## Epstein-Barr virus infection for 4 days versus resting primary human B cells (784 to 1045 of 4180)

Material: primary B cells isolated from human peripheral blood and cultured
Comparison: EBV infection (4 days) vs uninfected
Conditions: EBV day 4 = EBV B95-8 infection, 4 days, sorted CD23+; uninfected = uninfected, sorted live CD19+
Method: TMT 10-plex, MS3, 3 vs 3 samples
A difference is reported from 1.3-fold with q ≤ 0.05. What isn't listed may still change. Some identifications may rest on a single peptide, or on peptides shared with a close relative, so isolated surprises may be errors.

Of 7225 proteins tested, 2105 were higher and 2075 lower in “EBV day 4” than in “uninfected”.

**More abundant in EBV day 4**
OAT, Ornithine aminotransferase, mitochondrial [3.3x, 3/3 agree, q=8e-05]
NUFIP2, FMR1-interacting protein NUFIP2 [3.3x, 3/3 agree, q=7e-05]
CENPP, Centromere protein P [3.3x, 2/2 agree, q=0.005]
SPATS2, Spermatogenesis-associated serine-rich protein 2 [3.3x, 3/3 agree, q=0.0002]
HAT1, Histone acetyltransferase type B catalytic subunit [3.3x, 3/3 agree, q=0.0001]
TIMM8B, Mitochondrial import inner membrane translocase subunit Tim8 B [3.3x, 3/3 agree, q=0.001]
DNMT1, DNA (cytosine-5)-methyltransferase 1 [3.3x, 3/3 agree, q=4e-05]
FASTKD3, FAST kinase domain-containing protein 3, mitochondrial [3.3x, 3/3 agree, q=0.001]
GNG5, Guanine nucleotide-binding protein G(I)/G(S)/G(O) subunit gamma-5 [3.3x, 3/3 agree, q=0.0005]
PFKFB4, 6-phosphofructo-2-kinase/fructose-2,6-bisphosphatase 4 [3.3x, 3/3 agree, q=0.001]
AEBP2, Zinc finger protein AEBP2 [3.3x, 3/3 agree, q=0.001]
DOT1L, Histone-lysine N-methyltransferase, H3 lysine-79 specific [3.3x, 3/3 agree, q=0.007]
CCDC18, Coiled-coil domain-containing protein 18 [3.3x, 3/3 agree, q=0.0004]
BORA, Protein aurora borealis [3.3x, 2/2 agree, q=0.007]
YBX3, Y-box-binding protein 3 [3.3x, 3/3 agree, q=6e-05]
SLCO4A1, Solute carrier organic anion transporter family member 4A1 [3.2x, 3/3 agree, q=0.0004]
FCER2, Low affinity immunoglobulin epsilon Fc receptor [3.2x, 3/3 agree, q=0.01]
MMS22L, Protein MMS22-like [3.2x, 3/3 agree, q=0.003]
SCARB1, Scavenger receptor class B member 1 [3.2x, 3/3 agree, q=0.01]
CAPRIN1, Caprin-1 [3.2x, 3/3 agree, q=4e-05]
NAF1, H/ACA ribonucleoprotein complex non-core subunit NAF1 [3.2x, 2/2 agree, q=0.0007]
IPO4, Importin-4 [3.2x, 3/3 agree, q=0.0002]
CASP6, Caspase-6 [3.2x, 3/3 agree, q=0.0003]
PSME3, Proteasome activator complex subunit 3 [3.2x, 3/3 agree, q=0.0005]
TTC21B, Tetratricopeptide repeat protein 21B [3.2x, 2/2 agree, q=0.004]
CPNE8, Copine-8 [3.2x, 2/2 agree, q=0.01]
OGFOD1, Prolyl 3-hydroxylase OGFOD1 [3.2x, 3/3 agree, q=5e-05]
POLRMT, DNA-directed RNA polymerase, mitochondrial [3.2x, 3/3 agree, q=0.0003]
VRK2, Serine/threonine-protein kinase VRK2 [3.2x, 3/3 agree, q=0.0001]
RAB33A, Ras-related protein Rab-33A [3.1x, 3/3 agree, q=0.004]
PAICS, Bifunctional phosphoribosylaminoimidazole carboxylase/phosphoribosylaminoimidazole succinocarboxamide synthetase [3.1x, 3/3 agree, q=4e-05]
PROSER1, Proline and serine-rich protein 1 [3.1x, 3/3 agree, q=0.0008]
TXN, Thioredoxin [3.1x, 3/3 agree, q=5e-05]
GIMAP8, GTPase IMAP family member 8 [3.1x, 3/3 agree, q=0.002]
ARV1, Protein ARV1 [3.1x, 3/3 agree, q=0.001]
ANKRD17, Ankyrin repeat domain-containing protein 17 [3.1x, 3/3 agree, q=5e-05]
TBC1D8B, TBC1 domain family member 8B [3.1x, 3/3 agree, q=0.001]
HERC5, E3 ISG15--protein ligase HERC5 [3.1x, 3/3 agree, q=0.0006]
ATP13A3, Polyamine-transporting ATPase 13A3 [3.1x, 3/3 agree, q=0.001]
HSP90AB1, Heat shock protein HSP 90-beta [3.1x, 3/3 agree, q=4e-05]
NME1, Nucleoside diphosphate kinase A [3.1x, 3/3 agree, q=0.0002]
RIF1, Telomere-associated protein RIF1 [3.1x, 3/3 agree, q=4e-05]
OAS2, 2'-5'-oligoadenylate synthase 2 [3.1x, 3/3 agree, q=4e-05]
UGT8, 2-hydroxyacylsphingosine 1-beta-galactosyltransferase [3.1x, 2/2 agree, q=0.01]
AACS, Acetoacetyl-CoA synthetase [3.1x, 3/3 agree, q=0.0002]
TFB2M, Dimethyladenosine transferase 2, mitochondrial [3.1x, 3/3 agree, q=0.0001]
ADI1, Acireductone dioxygenase [3.1x, 3/3 agree, q=0.0007]
POLD3, DNA polymerase delta subunit 3 [3.1x, 3/3 agree, q=0.0002]
ATXN7L3B, Ataxin-7-like protein 3B [3.1x, 3/3 agree, q=0.0003]
PSMB7, Proteasome subunit beta type-7 [3.1x, 3/3 agree, q=0.0002]
PRMT7, Protein arginine N-methyltransferase 7 [3.1x, 2/2 agree, q=0.006]
HJURP, Holliday junction recognition protein [3x, 3/3 agree, q=0.006]
AVEN, Cell death regulator Aven [3x, 3/3 agree, q=0.0002]
USP1, Ubiquitin carboxyl-terminal hydrolase 1 [3x, 3/3 agree, q=0.0003]
IKBIP, Inhibitor of nuclear factor kappa-B kinase-interacting protein [3x, 3/3 agree, q=0.0001]
JPT1, Jupiter microtubule associated homolog 1 [3x, 3/3 agree, q=0.0004]
SRC, Proto-oncogene tyrosine-protein kinase Src [3x, 3/3 agree, q=0.0002]
AK6, Adenylate kinase isoenzyme 6 [3x, 3/3 agree, q=0.0002]
CDK2, Cyclin-dependent kinase 2 [3x, 3/3 agree, q=0.0003]
FASTKD1, FAST kinase domain-containing protein 1, mitochondrial [3x, 3/3 agree, q=0.004]
TSR1, Pre-rRNA-processing protein TSR1 homolog [3x, 3/3 agree, q=5e-05]
FLVCR1, Choline/ethanolamine transporter FLVCR1 [3x, 3/3 agree, q=0.02]
CD63, CD63 antigen [3x, 3/3 agree, q=0.005]
PDCD2L, Programmed cell death protein 2-like [3x, 3/3 agree, q=0.0002]
YJ005, Uncharacterized protein FLJ45252 [3x, 3/3 agree, q=0.002]
FHL3, Four and a half LIM domains protein 3 [3x, 3/3 agree, q=0.001]
MYC, Myc proto-oncogene protein [3x, 2/2 agree, q=0.007]
AMD1, S-adenosylmethionine decarboxylase proenzyme [3x, 3/3 agree, q=0.001]
LIAS, Lipoyl synthase, mitochondrial [3x, 3/3 agree, q=0.002]
LRRC42, Leucine-rich repeat-containing protein 42 [3x, 3/3 agree, q=0.001]
TRAP1, Heat shock protein 75 kDa, mitochondrial [3x, 3/3 agree, q=6e-05]
MCOLN2, Mucolipin-2 [3x, 3/3 agree, q=0.0007]
HCCS, Holocytochrome c-type synthase [3x, 3/3 agree, q=0.0001]
IRF7, Interferon regulatory factor 7 [3x, 3/3 agree, q=0.0007]
SMYD2, N-lysine methyltransferase SMYD2 [3x, 3/3 agree, q=0.0001]
ARHGAP19, Rho GTPase-activating protein 19 [2.9x, 2/2 agree, q=0.02]
FOCAD, Focadhesin [2.9x, 3/3 agree, q=0.0001]
FAM222B, Protein FAM222B [2.9x, 2/2 agree, q=0.009]
GRPEL2, GrpE protein homolog 2, mitochondrial [2.9x, 2/2 agree, q=0.004]
TLR7, Toll-like receptor 7 [2.9x, 3/3 agree, q=0.0001]
KSR1, Kinase suppressor of Ras 1 [2.9x, 3/3 agree, q=0.0005]
LRRC59, Leucine-rich repeat-containing protein 59 [2.9x, 3/3 agree, q=0.0002]
GIMAP5, GTPase IMAP family member 5 [2.9x, 3/3 agree, q=0.003]
NUGGC, Nuclear GTPase SLIP-GC [2.9x, 2/2 agree, q=0.02]
EYA3, Protein phosphatase EYA3 [2.9x, 3/3 agree, q=0.0001]
LYRM7, Complex III assembly factor LYRM7 [2.9x, 3/3 agree, q=0.0002]
PMS1, PMS1 protein homolog 1 [2.9x, 3/3 agree, q=0.0005]
AAK1, AP2-associated protein kinase 1 [2.9x, 3/3 agree, q=0.002]
CRTAP, Cartilage-associated protein [2.9x, 3/3 agree, q=0.0002]
GMPR, GMP reductase 1 [2.9x, 3/3 agree, q=0.006]
SQLE, Squalene monooxygenase [2.9x, 3/3 agree, q=0.0005]
CTNNA1, Catenin alpha-1 [2.9x, 3/3 agree, q=0.0004]
DNAAF5, Dynein axonemal assembly factor 5 [2.9x, 3/3 agree, q=5e-05]
TTI2, TELO2-interacting protein 2 [2.9x, 3/3 agree, q=0.0001]
RFLNB, Refilin-B [2.9x, 2/2 agree, q=0.01]
DDX21, Nucleolar RNA helicase 2 [2.9x, 3/3 agree, q=5e-05]
CDC123, Translation initiation factor eIF2 assembly protein [2.9x, 3/3 agree, q=0.003]
FASTKD2, FAST kinase domain-containing protein 2, mitochondrial [2.9x, 3/3 agree, q=0.0001]
ITPRID2, Protein ITPRID2 [2.9x, 3/3 agree, q=0.002]
LTV1, Protein LTV1 homolog [2.9x, 3/3 agree, q=0.0002]
TNFSF4, Tumor necrosis factor ligand superfamily member 4 [2.9x, 3/3 agree, q=0.03]
NASP, Nuclear autoantigenic sperm protein [2.8x, 3/3 agree, q=5e-05]
ZNG1A, Zinc-regulated GTPase metalloprotein activator 1A [2.8x, 3/3 agree, q=0.0005]
NUDT12, NAD-capped RNA hydrolase NUDT12 [2.8x, 3/3 agree, q=0.0006]
C8orf33, UPF0488 protein C8orf33 [2.8x, 3/3 agree, q=0.0002]
METTL17, Ribosome assembly protein METTL17, mitochondrial [2.8x, 3/3 agree, q=9e-05]
ECD, Protein ecdysoneless homolog [2.8x, 3/3 agree, q=0.0004]
DGKE, Diacylglycerol kinase epsilon [2.8x, 3/3 agree, q=0.0005]
SLC3A2, Amino acid transporter heavy chain SLC3A2 [2.8x, 3/3 agree, q=0.0003]
MDM2, E3 ubiquitin-protein ligase Mdm2 [2.8x, 3/3 agree, q=0.002]
NDUFAF4, NADH dehydrogenase [ubiquinone] 1 alpha subcomplex assembly factor 4 [2.8x, 3/3 agree, q=0.0007]
C9orf40, Uncharacterized protein C9orf40 [2.8x, 2/2 agree, q=0.005]
EIF4G1, Eukaryotic translation initiation factor 4 gamma 1 [2.8x, 3/3 agree, q=4e-05]
PINX1, PIN2/TERF1-interacting telomerase inhibitor 1 [2.8x, 3/3 agree, q=0.0001]
EEF1AKMT1, EEF1A lysine methyltransferase 1 [2.8x, 3/3 agree, q=0.0008]
LDHA, L-lactate dehydrogenase A chain [2.8x, 3/3 agree, q=4e-05]
CLPX, ATP-dependent clpX-like chaperone, mitochondrial [2.8x, 3/3 agree, q=0.0001]
COL9A2, Collagen alpha-2(IX) chain [2.8x, 3/3 agree, q=0.001]
BAG2, BAG family molecular chaperone regulator 2 [2.8x, 3/3 agree, q=0.0006]
TET3, Methylcytosine dioxygenase TET3 [2.8x, 3/3 agree, q=0.002]
NHLRC3, NHL repeat-containing protein 3 [2.8x, 2/2 agree, q=0.009]
PUS3, tRNA pseudouridine(38/39) synthase [2.8x, 3/3 agree, q=0.0005]
HSPH1, Heat shock protein 105 kDa [2.8x, 3/3 agree, q=5e-05]
PLXNB2, Plexin-B2 [2.8x, 3/3 agree, q=0.0001]
TYW3, tRNA wybutosine-synthesizing protein 3 homolog [2.7x, 2/2 agree, q=0.002]
REEP4, Receptor expression-enhancing protein 4 [2.7x, 3/3 agree, q=0.0006]
RIOK2, Serine/threonine-protein kinase RIO2 [2.7x, 3/3 agree, q=0.0005]
NSUN6, tRNA (cytosine(72)-C(5))-methyltransferase NSUN6 [2.7x, 3/3 agree, q=0.0004]
RNF10, E3 ubiquitin-protein ligase RNF10 [2.7x, 3/3 agree, q=0.007]
JCHAIN, Immunoglobulin J chain [2.7x, 3/3 agree, q=0.003]
UAP1, UDP-N-acetylhexosamine pyrophosphorylase [2.7x, 3/3 agree, q=0.0002]

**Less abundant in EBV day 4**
IBA57, Iron-sulfur cluster assembly factor IBA57, mitochondrial [2.5x, 3/3 agree, q=0.0004]
PPP1R9B, Neurabin-2 [2.5x, 3/3 agree, q=6e-05]
TSNAX, Translin-associated protein X [2.5x, 3/3 agree, q=0.0001]
RUBCN, Run domain Beclin-1-interacting and cysteine-rich domain-containing protein [2.5x, 3/3 agree, q=0.0002]
DNAJB2, DnaJ homolog subfamily B member 2 [2.5x, 3/3 agree, q=0.0002]
RRM2B, Ribonucleoside-diphosphate reductase subunit M2 B [2.5x, 3/3 agree, q=9e-05]
ABRAXAS1, BRCA1-A complex subunit Abraxas 1 [2.5x, 3/3 agree, q=7e-05]
FMNL1, Formin-like protein 1 [2.5x, 3/3 agree, q=6e-05]
H2AC7, Histone H2A type 1-D [2.5x, 3/3 agree, q=0.0006]
THBS1, Thrombospondin-1 [2.5x, 3/3 agree, q=0.001]
NSMCE1, Non-structural maintenance of chromosomes element 1 homolog [2.5x, 3/3 agree, q=8e-05]
VPS13C, Intermembrane lipid transfer protein VPS13C [2.5x, 3/3 agree, q=5e-05]
ZNF264, Zinc finger protein 264 [2.5x, 3/3 agree, q=0.001]
CCDC91, Coiled-coil domain-containing protein 91 [2.5x, 3/3 agree, q=8e-05]
ABCD1, ATP-binding cassette sub-family D member 1 [2.5x, 2/2 agree, q=0.03]
KLHL14, Kelch-like protein 14 [2.5x, 2/2 agree, q=0.003]
ALDH6A1, Methylmalonate-semialdehyde/malonate-semialdehyde dehydrogenase [acylating], mitochondrial [2.5x, 3/3 agree, q=6e-05]
VAT1, Synaptic vesicle membrane protein VAT-1 homolog [2.5x, 3/3 agree, q=0.0005]
ZNF740, Zinc finger protein 740 [2.5x, 3/3 agree, q=0.0009]
CAMK2D, Calcium/calmodulin-dependent protein kinase type II subunit delta [2.5x, 3/3 agree, q=8e-05]
BACH1, Transcription regulator protein BACH1 [2.5x, 3/3 agree, q=0.0005]
RABGAP1L, Rab GTPase-activating protein 1-like [2.5x, 3/3 agree, q=5e-05]
DNPEP, Aspartyl aminopeptidase [2.5x, 3/3 agree, q=0.0001]
ABI1, Abl interactor 1 [2.5x, 3/3 agree, q=0.0002]
CHMP7, Charged multivesicular body protein 7 [2.5x, 3/3 agree, q=0.0006]
BLOC1S6, Biogenesis of lysosome-related organelles complex 1 subunit 6 [2.5x, 3/3 agree, q=0.0001]
PRKAG2, 5'-AMP-activated protein kinase subunit gamma-2 [2.5x, 2/2 agree, q=0.01]
AKR1A1, Aldo-keto reductase family 1 member A1 [2.5x, 3/3 agree, q=0.0002]
GSR, Glutathione reductase, mitochondrial [2.5x, 3/3 agree, q=5e-05]
APMAP, Adipocyte plasma membrane-associated protein [2.5x, 3/3 agree, q=6e-05]
MDM4, Protein Mdm4 [2.5x, 3/3 agree, q=0.0006]
DYNLT3, Dynein light chain Tctex-type 3 [2.5x, 3/3 agree, q=0.003]
TMBIM1, Protein lifeguard 3 [2.4x, 2/2 agree, q=0.007]
HIBADH, 3-hydroxyisobutyrate dehydrogenase, mitochondrial [2.4x, 2/2 agree, q=0.01]
GRK5, G protein-coupled receptor kinase 5 [2.4x, 3/3 agree, q=0.0002]
IRF3, Interferon regulatory factor 3 [2.4x, 3/3 agree, q=0.03]
DLGAP4, Disks large-associated protein 4 [2.4x, 3/3 agree, q=0.0001]
ACAP2, Arf-GAP with coiled-coil, ANK repeat and PH domain-containing protein 2 [2.4x, 3/3 agree, q=5e-05]
RFX5, DNA-binding protein RFX5 [2.4x, 3/3 agree, q=5e-05]
LANCL1, Glutathione S-transferase LANCL1 [2.4x, 3/3 agree, q=0.0001]
CRIP1, Cysteine-rich protein 1 [2.4x, 3/3 agree, q=0.0003]
MMRN1, Multimerin-1 [2.4x, 2/2 agree, q=0.005]
LYST, Lysosomal-trafficking regulator [2.4x, 3/3 agree, q=0.002]
DIPK1A, Divergent protein kinase domain 1A [2.4x, 3/3 agree, q=0.001]
TAPT1, Transmembrane anterior posterior transformation protein 1 homolog [2.4x, 3/3 agree, q=0.0006]
PTER, N-acetyltaurine hydrolase [2.4x, 3/3 agree, q=8e-05]
GDI1, Rab GDP dissociation inhibitor alpha [2.4x, 3/3 agree, q=0.0003]
COQ10B, Coenzyme Q-binding protein COQ10 homolog B, mitochondrial [2.4x, 3/3 agree, q=0.005]
LMNB1, Lamin-B1 [2.4x, 3/3 agree, q=6e-05]
GANAB, Neutral alpha-glucosidase AB [2.4x, 3/3 agree, q=0.0003]
ECHDC1, Ethylmalonyl-CoA decarboxylase [2.4x, 3/3 agree, q=6e-05]
TICAM2, TIR domain-containing adapter molecule 2 [2.4x, 3/3 agree, q=0.0001]
HLA-DMB, HLA class II histocompatibility antigen, DM beta chain [2.4x, 3/3 agree, q=0.001]
PLIN3, Perilipin-3 [2.4x, 3/3 agree, q=5e-05]
SUN2, SUN domain-containing protein 2 [2.4x, 3/3 agree, q=6e-05]
KAT8, Histone acetyltransferase KAT8 [2.4x, 3/3 agree, q=0.0002]
RIR1, Ribonucleoside-diphosphate reductase large subunit from Epstein-Barr virus [2.4x, 2/2 agree, q=0.02]
KYAT1, Kynurenine--oxoglutarate transaminase 1 [2.4x, 3/3 agree, q=0.0009]
CBR3, Carbonyl reductase [NADPH] 3 [2.4x, 3/3 agree, q=0.0001]
AGA, N(4)-(beta-N-acetylglucosaminyl)-L-asparaginase [2.4x, 3/3 agree, q=0.0001]
CENPB, Major centromere autoantigen B [2.4x, 3/3 agree, q=0.0001]
CAPZA1, F-actin-capping protein subunit alpha-1 [2.4x, 3/3 agree, q=0.0004]
ASAH1, Acid ceramidase [2.4x, 3/3 agree, q=0.0002]
PPP3CC, Serine/threonine-protein phosphatase 2B catalytic subunit gamma isoform [2.4x, 2/2 agree, q=0.002]
SLC25A11, Mitochondrial 2-oxoglutarate/malate carrier protein [2.4x, 3/3 agree, q=0.0001]
SAMSN1, SAM domain-containing protein SAMSN-1 [2.4x, 3/3 agree, q=0.004]
DPP7, Dipeptidyl peptidase 2 [2.4x, 3/3 agree, q=0.002]
SERPINB1, Leukocyte elastase inhibitor [2.4x, 3/3 agree, q=0.0001]
BIN1, Myc box-dependent-interacting protein 1 [2.4x, 3/3 agree, q=0.0003]
ANKFY1, Rabankyrin-5 [2.4x, 3/3 agree, q=0.0001]
MBD1, Methyl-CpG-binding domain protein 1 [2.4x, 3/3 agree, q=8e-05]
PGGT1B, Geranylgeranyl transferase type-1 subunit beta [2.3x, 3/3 agree, q=0.0001]
SDHA, Succinate dehydrogenase [ubiquinone] flavoprotein subunit, mitochondrial [2.3x, 3/3 agree, q=0.002]
PPP3CA, Protein phosphatase 3 catalytic subunit alpha [2.3x, 3/3 agree, q=6e-05]
KDM4B, Lysine-specific demethylase 4B [2.3x, 3/3 agree, q=0.0003]
FLYWCH2, FLYWCH family member 2 [2.3x, 3/3 agree, q=0.001]
CLK1, Dual specificity protein kinase CLK1 [2.3x, 3/3 agree, q=0.0002]
NCEH1, Neutral cholesterol ester hydrolase 1 [2.3x, 3/3 agree, q=0.004]
USP24, Ubiquitin carboxyl-terminal hydrolase 24 [2.3x, 3/3 agree, q=8e-05]
HNRNPA1L2, Heterogeneous nuclear ribonucleoprotein A1-like 2 [2.3x, 3/3 agree, q=0.02]
OSTM1, Osteopetrosis-associated transmembrane protein 1 [2.3x, 3/3 agree, q=0.004]
STRN, Striatin [2.3x, 3/3 agree, q=0.0001]
PDE4B, 3',5'-cyclic-AMP phosphodiesterase 4B [2.3x, 2/2 agree, q=0.003]
GABPB1, GA-binding protein subunit beta-1 [2.3x, 2/2 agree, q=0.001]
DERPC, Decreased expression in renal and prostate cancer protein [2.3x, 3/3 agree, q=0.0004]
LYPLAL1, Lysophospholipase-like protein 1 [2.3x, 3/3 agree, q=0.0002]
CFAP20, Cilia- and flagella-associated protein 20 [2.3x, 3/3 agree, q=0.001]
LYN, Tyrosine-protein kinase Lyn [2.3x, 3/3 agree, q=8e-05]
ITPR1, Inositol 1,4,5-trisphosphate-gated calcium channel ITPR1 [2.3x, 3/3 agree, q=4e-05]
GABPB2, GA-binding protein subunit beta-2 [2.3x, 3/3 agree, q=0.0009]
FN3KRP, Ketosamine-3-kinase [2.3x, 3/3 agree, q=0.0001]
APOBEC3F, DNA dC->dU-editing enzyme APOBEC-3F [2.3x, 2/2 agree, q=0.01]
AKR7A2, Aflatoxin B1 aldehyde reductase member 2 [2.3x, 3/3 agree, q=0.0001]
CD79A, B-cell antigen receptor complex-associated protein alpha chain [2.3x, 3/3 agree, q=0.0004]
FCHO1, F-BAR domain only protein 1 [2.3x, 3/3 agree, q=0.0001]
PKIG, cAMP-dependent protein kinase inhibitor gamma [2.3x, 3/3 agree, q=0.0002]
NME3, Nucleoside diphosphate kinase 3 [2.3x, 3/3 agree, q=0.0008]
MORC3, MORC family CW-type zinc finger protein 3 [2.3x, 3/3 agree, q=5e-05]
RAP2C, Ras-related protein Rap-2c [2.3x, 3/3 agree, q=0.002]
SCLY, Selenocysteine lyase [2.3x, 3/3 agree, q=0.0002]
MAP1S, Microtubule-associated protein 1S [2.3x, 3/3 agree, q=5e-05]
BLOC1S4, Biogenesis of lysosome-related organelles complex 1 subunit 4 [2.3x, 3/3 agree, q=0.0002]
RTN4IP1, NAD(P)H oxidoreductase RTN4IP1, mitochondrial [2.3x, 3/3 agree, q=0.0002]
BCL7C, B-cell CLL/lymphoma 7 protein family member C [2.3x, 3/3 agree, q=0.0009]
PURA, Transcriptional activator protein Pur-alpha [2.3x, 3/3 agree, q=0.0003]
MGMT, Methylated-DNA--protein-cysteine methyltransferase [2.3x, 3/3 agree, q=0.0002]
FCHO2, F-BAR domain only protein 2 [2.3x, 2/2 agree, q=0.02]
MYO15A, Unconventional myosin-XV [2.3x, 3/3 agree, q=0.0001]
DMAC2L, ATP synthase subunit s, mitochondrial [2.3x, 3/3 agree, q=0.001]
CAPN1, Calpain-1 catalytic subunit [2.3x, 3/3 agree, q=6e-05]
BCKDHB, 2-oxoisovalerate dehydrogenase subunit beta, mitochondrial [2.3x, 3/3 agree, q=0.001]
DPYD, Dihydropyrimidine dehydrogenase [NADP(+)] [2.3x, 3/3 agree, q=0.005]
PARP1, Poly [ADP-ribose] polymerase 1 [2.3x, 3/3 agree, q=5e-05]
YWHAZ, 14-3-3 protein zeta/delta [2.3x, 3/3 agree, q=5e-05]
GABPA, GA-binding protein alpha chain [2.3x, 3/3 agree, q=6e-05]
C3, Complement C3 [2.3x, 3/3 agree, q=0.006]
ZNF787, Zinc finger protein 787 [2.3x, 3/3 agree, q=0.0002]
CORO1A, Coronin-1A [2.3x, 3/3 agree, q=4e-05]
CAMK2G, Calcium/calmodulin-dependent protein kinase type II subunit gamma [2.3x, 3/3 agree, q=0.0002]
BLOC1S3, Biogenesis of lysosome-related organelles complex 1 subunit 3 [2.3x, 3/3 agree, q=0.0003]
SNX29, Sorting nexin-29 [2.3x, 3/3 agree, q=6e-05]
TNFAIP8, Tumor necrosis factor alpha-induced protein 8 [2.3x, 3/3 agree, q=5e-05]
POGLUT1, Protein O-glucosyltransferase 1 [2.3x, 3/3 agree, q=0.0001]
ADPRH, ADP-ribosylhydrolase ARH1 [2.3x, 3/3 agree, q=0.002]
MBD4, Methyl-CpG-binding domain protein 4 [2.3x, 3/3 agree, q=0.0002]
ZNF581, Zinc finger protein 581 [2.3x, 3/3 agree, q=0.0004]
BACC1, BPTF-associated chromatin complex component 1 [2.3x, 2/2 agree, q=0.005]
CYB5R1, NADH-cytochrome b5 reductase 1 [2.3x, 3/3 agree, q=9e-05]
RRAGA, Ras-related GTP-binding protein A [2.3x, 3/3 agree, q=0.004]
IL16, Pro-interleukin-16 [2.3x, 3/3 agree, q=0.0001]
RAP1GAP2, Rap1 GTPase-activating protein 2 [2.3x, 2/2 agree, q=0.01]